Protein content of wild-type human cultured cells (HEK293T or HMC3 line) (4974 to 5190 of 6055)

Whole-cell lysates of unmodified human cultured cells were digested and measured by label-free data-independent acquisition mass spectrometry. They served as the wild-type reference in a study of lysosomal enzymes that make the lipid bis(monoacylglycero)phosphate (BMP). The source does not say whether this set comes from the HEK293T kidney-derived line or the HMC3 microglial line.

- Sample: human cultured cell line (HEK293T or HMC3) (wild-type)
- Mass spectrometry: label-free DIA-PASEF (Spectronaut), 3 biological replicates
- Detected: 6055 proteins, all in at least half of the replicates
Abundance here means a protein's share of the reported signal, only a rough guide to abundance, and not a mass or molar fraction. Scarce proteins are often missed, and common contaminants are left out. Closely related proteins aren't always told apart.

- VKORC1L1 – Vitamin K epoxide reductase complex subunit 1-like protein 1  12 ppm
- PIGA – phosphatidylinositol N-acetylglucosaminyltransferase  12 ppm
- MAN1A1 – Mannosyl-oligosaccharide 1,2-alpha-mannosidase IA  11 ppm
- KHDC4 – KH homology domain-containing protein 4  11 ppm
- KANSL3 – KAT8 regulatory NSL complex subunit 3  11 ppm
- FNBP1L – Formin-binding protein 1-like  11 ppm
- PHKB – Phosphorylase b kinase regulatory subunit beta  11 ppm
- SERPINB9 – Serpin B9  11 ppm
- PXN – Paxillin  11 ppm
- QPCTL – Glutaminyl-peptide cyclotransferase-like protein  11 ppm
- KIFAP3 – Kinesin-associated protein 3  11 ppm
- CDK13 – Cyclin-dependent kinase 13  11 ppm
- GLMP – Glycosylated lysosomal membrane protein  11 ppm
- LRRC8A – Volume-regulated anion channel subunit LRRC8A  11 ppm
- FLJ10404 – FAM193 C-terminal domain-containing protein  11 ppm
- BRD7 – Bromodomain-containing protein 7  11 ppm
- TRIM4 – E3 ubiquitin-protein ligase TRIM4  11 ppm
- L3MBTL2 – Lethal(3)malignant brain tumor-like protein 2  11 ppm
- COL4A2 – Collagen alpha-2(IV) chain  11 ppm
- CENPK – Centromere protein K  11 ppm
- SHOC2 – Leucine-rich repeat protein SHOC-2  11 ppm
- RAP1A – Ras-related protein Rap-1A  11 ppm
- KMT2D – Histone-lysine N-methyltransferase 2D  11 ppm
- SUFU – Suppressor of fused homolog  11 ppm
- CRTC1 – CREB-regulated transcription coactivator 1  11 ppm
- CIAO3 – Cytosolic iron-sulfur assembly component 3  11 ppm
- DGUOK – Deoxyguanosine kinase, mitochondrial  11 ppm
- MALSU1 – Mitochondrial assembly of ribosomal large subunit protein 1  11 ppm
- RHOB – Rho-related GTP-binding protein RhoB  11 ppm
- MTIF3 – Translation initiation factor IF-3, mitochondrial  11 ppm
- SUPT7L – STAGA complex 65 subunit gamma  11 ppm
- B2RB17 – cDNA, FLJ95258, highly similar to Homo sapiens F-box protein 5 (FBXO5), mRNA  11 ppm
- FN3KRP – Ketosamine-3-kinase  11 ppm
- INPP5K – Inositol polyphosphate 5-phosphatase K  11 ppm
- SLC18B1 – MFS-type transporter SLC18B1  11 ppm
- ZNF592 – Zinc finger protein 592  11 ppm
- ATAD5 – ATPase family AAA domain-containing protein 5  11 ppm
- ZNF579 – Zinc finger protein 579  11 ppm
- UQCC6 – Ubiquinol-cytochrome c reductase complex assembly factor 6  11 ppm
- SCD5 – Stearoyl-CoA desaturase 5  11 ppm
- RGPD5 – RANBP2-like and GRIP domain-containing protein 5/6  11 ppm
- NABP2 – SOSS complex subunit B1  11 ppm
- RALGPS2 – Ras-specific guanine nucleotide-releasing factor RalGPS2  11 ppm
- NCS1 – Neuronal calcium sensor 1  11 ppm
- RAD9A – Cell cycle checkpoint control protein RAD9A  11 ppm
- ABCB8 – Mitochondrial potassium channel ATP-binding subunit  11 ppm
- MID1IP1 – Mid1-interacting protein 1  11 ppm
- MCUR1 – Mitochondrial calcium uniporter regulator 1  11 ppm
- IAH1 – Isoamyl acetate-hydrolyzing esterase 1 homolog  11 ppm
- FAM107B – Protein FAM107B  11 ppm
- FAM193A – Family with sequence similarity 193 member A  11 ppm
- MFN1 – Mitofusin-1  11 ppm
- ALAD – Delta-aminolevulinic acid dehydratase  11 ppm
- PGM2L1 – Glucose 1,6-bisphosphate synthase  11 ppm
- OSBPL2 – Oxysterol-binding protein-related protein 2  11 ppm
- LNPEP – Leucyl-cystinyl aminopeptidase  11 ppm
- B3KU43 – cDNA FLJ39177 fis, clone OCBBF2003925, highly similar to Homo sapiens breast cancer metastasis-suppressor 1-like (BRMS1L), mRNA  11 ppm
- ECE1 – Endothelin-converting enzyme 1  11 ppm
- HSPA12A – Heat shock 70 kDa protein 12A  11 ppm
- RABEP2 – Rab GTPase-binding effector protein 2  11 ppm
- RC3H1 – Roquin-1  11 ppm
- ATXN3 – ubiquitinyl hydrolase 1  11 ppm
- RALBP1 – RalA-binding protein 1  11 ppm
- SFT2D3 – Vesicle transport protein SFT2C  11 ppm
- ZFP91 – E3 ubiquitin-protein ligase ZFP91  11 ppm
- PPOX – Protoporphyrinogen oxidase  11 ppm
- SLAIN2 – SLAIN motif-containing protein 2  11 ppm
- ADAT2 – tRNA-specific adenosine deaminase 2  11 ppm
- RIOK3 – Serine/threonine-protein kinase RIO3  11 ppm
- SEC14L2 – SEC14-like protein 2  11 ppm
- DIS3L – DIS3-like exonuclease 1  11 ppm
- KHDRBS3 – KH domain-containing, RNA-binding, signal transduction-associated protein 3  11 ppm
- EML1 – Echinoderm microtubule-associated protein-like 1  11 ppm
- PLEKHA5 – Pleckstrin homology domain-containing family A member 5  11 ppm
- IPO13 – Importin-13  11 ppm
- RAPGEF6 – Rap guanine nucleotide exchange factor 6  11 ppm
- ARHGAP5 – Rho GTPase-activating protein 5  11 ppm
- TNS3 – Tensin-3  11 ppm
- TRPT1 – tRNA 2'-phosphotransferase 1  11 ppm
- CUL7 – Cullin-7  11 ppm
- POGK – Pogo transposable element with KRAB domain  11 ppm
- DNAJC12 – DnaJ homolog subfamily C member 12  11 ppm
- RXRB – Retinoic acid receptor RXR-beta  11 ppm
- PRKCA – Protein kinase C alpha type  11 ppm
- PRPF18 – Pre-mRNA-splicing factor 18  11 ppm
- DNAJC1 – DnaJ homolog subfamily C member 1  11 ppm
- UNC13B – Unc-13 homolog B  11 ppm
- SEC61A2 – Protein transport protein Sec61 subunit alpha isoform 2  11 ppm
- VAMP4 – Vesicle-associated membrane protein 4  11 ppm
- GOLGA7 – Golgin subfamily A member 7  11 ppm
- CASP7 – Caspase-7  11 ppm
- GIGYF1 – GRB10-interacting GYF protein 1  11 ppm
- CCNT1 – Cyclin-T1  11 ppm
- PDZD8 – PDZ domain-containing protein 8  11 ppm
- ROBO1 – Roundabout homolog 1  11 ppm
- RAD54B – DNA repair and recombination protein RAD54B  11 ppm
- MED19 – Mediator of RNA polymerase II transcription subunit 19  11 ppm
- CYB5R4 – Cytochrome b5 reductase 4  11 ppm
- NCR3LG1 – Natural cytotoxicity triggering receptor 3 ligand 1  11 ppm
- PLEKHA1 – Pleckstrin homology domain-containing family A member 1  11 ppm
- CDAN1 – Codanin-1  11 ppm
- TADA3 – Transcriptional adapter 3  11 ppm
- SEPTIN3 – Neuronal-specific septin-3  11 ppm
- TRAF3IP1 – TRAF3-interacting protein 1  11 ppm
- PIAS4 – E3 SUMO-protein ligase PIAS4  11 ppm
- MIB1 – E3 ubiquitin-protein ligase MIB1  11 ppm
- MTARC2 – Mitochondrial amidoxime reducing component 2  11 ppm
- NBEAL2 – Neurobeachin-like protein 2  11 ppm
- RAB2B – Ras-related protein Rab-2B  11 ppm
- DROSHA – Ribonuclease 3  11 ppm
- IFT88 – Intraflagellar transport protein 88 homolog  11 ppm
- FAM76A – Protein FAM76A  11 ppm
- TTL – Tubulin--tyrosine ligase  11 ppm
- C15orf39 – Uncharacterized protein C15orf39  11 ppm
- ACTMAP – Actin maturation protease  11 ppm
- ZNF148 – Zinc finger protein 148  11 ppm
- UBE2D1 – Ubiquitin-conjugating enzyme E2 D1  11 ppm
- MTFR1 – Mitochondrial fission regulator 1  11 ppm
- MCRIP2 – MAPK regulated corepressor interacting protein 2  11 ppm
- RNF34 – E3 ubiquitin-protein ligase RNF34  11 ppm
- NANP – N-acylneuraminate-9-phosphatase  11 ppm
- KLHL18 – Kelch-like protein 18  11 ppm
- CDR2 – Cerebellar degeneration-related protein 2  11 ppm
- ZHX1 – Zinc fingers and homeoboxes protein 1  10 ppm
- WRAP73 – WD repeat-containing protein WRAP73  10 ppm
- JPH1 – Junctophilin-1  10 ppm
- GPAA1 – Glycosylphosphatidylinositol anchor attachment 1  10 ppm
- USP25 – Ubiquitin carboxyl-terminal hydrolase 25  10 ppm
- NEDD1 – Protein NEDD1  10 ppm
- SALL2 – Spalt like transcription factor 2  10 ppm
- LCOR – Ligand-dependent corepressor  10 ppm
- ZDHHC13 – Palmitoyltransferase ZDHHC13  10 ppm
- VIPAS39 – Spermatogenesis-defective protein 39 homolog  10 ppm
- RRN3 – RNA polymerase I-specific transcription initiation factor RRN3  10 ppm
- SS18L2 – SS18-like protein 2  10 ppm
- RB1CC1 – RB1-inducible coiled-coil protein 1  10 ppm
- DYNC2LI1 – Cytoplasmic dynein 2 light intermediate chain 1  10 ppm
- PSMC3IP – Homologous-pairing protein 2 homolog  10 ppm
- PICK1 – PRKCA-binding protein  10 ppm
- CPNE8 – Copine-8  10 ppm
- LPP – Lipoma-preferred partner  10 ppm
- MRTFB – Myocardin-related transcription factor B  10 ppm
- FBXO9 – F-box only protein 9  10 ppm
- PRKAB1 – 5'-AMP-activated protein kinase subunit beta-1  10 ppm
- SEL1L – Protein sel-1 homolog 1  10 ppm
- AKAP11 – A-kinase anchor protein 11  10 ppm
- TANGO6 – Transport and Golgi organization protein 6 homolog  10 ppm
- TMEM161A – Transmembrane protein 161A  10 ppm
- TRNAU1AP – tRNA selenocysteine 1-associated protein 1  10 ppm
- ITSN2 – Intersectin-2  10 ppm
- C17orf75 – Protein Njmu-R1  10 ppm
- CCNH – Cyclin-H  10 ppm
- ARTS-1 – Aminopeptidase  10 ppm
- SHPRH – E3 ubiquitin-protein ligase SHPRH  10 ppm
- GPAT3 – Glycerol-3-phosphate acyltransferase 3  10 ppm
- PIP4P1 – Type 1 phosphatidylinositol 4,5-bisphosphate 4-phosphatase  10 ppm
- SLC25A20 – Mitochondrial carnitine/acylcarnitine carrier protein  10 ppm
- CCNT2 – Cyclin-T2  10 ppm
- KIF1C – Kinesin-like protein KIF1C  10 ppm
- RAB22A – Ras-related protein Rab-22A  10 ppm
- TUBE1 – Tubulin epsilon chain  10 ppm
- CDS2 – Phosphatidate cytidylyltransferase 2  10 ppm
- MFAP3 – Microfibril-associated glycoprotein 3  10 ppm
- PITHD1 – PITH domain-containing protein 1  10 ppm
- MAPKAPK2 – MAP kinase-activated protein kinase 2  10 ppm
- NCSTN – Nicastrin  10 ppm
- MBOAT2 – Membrane-bound glycerophospholipid O-acyltransferase 2  10 ppm
- ZFYVE9 – Zinc finger FYVE domain-containing protein 9  10 ppm
- RAB3A – Ras-related protein Rab-3A  10 ppm
- PTPN2 – Tyrosine-protein phosphatase non-receptor type 2  10 ppm
- ZNF800 – Zinc finger protein 800  10 ppm
- GID4 – Glucose-induced degradation protein 4 homolog  10 ppm
- INTS15 – Integrator complex subunit 15  10 ppm
- TGS1 – Trimethylguanosine synthase  10 ppm
- ASB3 – Ankyrin repeat and SOCS box protein 3  10 ppm
- APC – Adenomatous polyposis coli protein  10 ppm
- WDCP – WD repeat and coiled-coil-containing protein  10 ppm
- DTWD2 – tRNA-uridine aminocarboxypropyltransferase 2  10 ppm
- MED9 – Mediator of RNA polymerase II transcription subunit 9  10 ppm
- PPP1R14C – Protein phosphatase 1 regulatory subunit 14C  10 ppm
- FHIP2A – FHF complex subunit HOOK interacting protein 2A  10 ppm
- CENPE – Centromere-associated protein E  10 ppm
- PEX11B – Peroxisomal membrane protein 11B  10 ppm
- TRAPPC13 – Trafficking protein particle complex subunit 13  10 ppm
- MAN1A2 – Mannosyl-oligosaccharide 1,2-alpha-mannosidase IB  10 ppm
- CASKIN2 – Caskin-2  10 ppm
- CEP350 – Centrosome-associated protein 350  10 ppm
- CCDC28B – Coiled-coil domain-containing protein 28B  10 ppm
- ZNF277 – Zinc finger protein 277  10 ppm
- PHACTR4 – Phosphatase and actin regulator 4  10 ppm
- ADAT3 – Probable inactive tRNA-specific adenosine deaminase-like protein 3  10 ppm
- CERS1 – Ceramide synthase 1  10 ppm
- PRAME – Melanoma antigen preferentially expressed in tumors  9.9 ppm
- MPHOSPH6 – M-phase phosphoprotein 6  9.9 ppm
- SRXN1 – Sulfiredoxin-1  9.9 ppm
- ARNT – Aryl hydrocarbon receptor nuclear translocator  9.9 ppm
- BAP1 – Ubiquitin carboxyl-terminal hydrolase BAP1  9.9 ppm
- ASNSD1 – Asparagine synthetase domain-containing protein 1  9.9 ppm
- AKT3 – RAC-gamma serine/threonine-protein kinase  9.9 ppm
- DCAF10 – DDB1- and CUL4-associated factor 10  9.9 ppm
- FBXL20 – F-box/LRR-repeat protein 20  9.9 ppm
- UBE2F – Ubiquitin conjugating enzyme E2 F (putative)  9.9 ppm
- ELOVL5 – Very long chain fatty acid elongase 5  9.9 ppm
- TTYH3 – Protein tweety homolog 3  9.9 ppm
- ATG4C – Cysteine protease ATG4C  9.9 ppm
- NF2 – Merlin  9.9 ppm
- NR2F6 – Nuclear receptor subfamily 2 group F member 6  9.9 ppm
- LONP2 – Lon protease homolog 2, peroxisomal  9.8 ppm
- NUBPL – Iron-sulfur cluster transfer protein NUBPL  9.8 ppm
- RIPOR1 – Rho family-interacting cell polarization regulator 1  9.8 ppm
- LYSMD1 – LysM and putative peptidoglycan-binding domain-containing protein 1  9.8 ppm
- PAXIP1 – PAX-interacting protein 1  9.8 ppm
- DNAL1 – Dynein axonemal light chain 1  9.8 ppm
- CCDC138 – Coiled-coil domain-containing protein 138  9.8 ppm
- USP33 – Ubiquitin carboxyl-terminal hydrolase 33  9.8 ppm
- SENP2 – Sentrin-specific protease 2  9.8 ppm
- CIT – Citron Rho-interacting kinase  9.8 ppm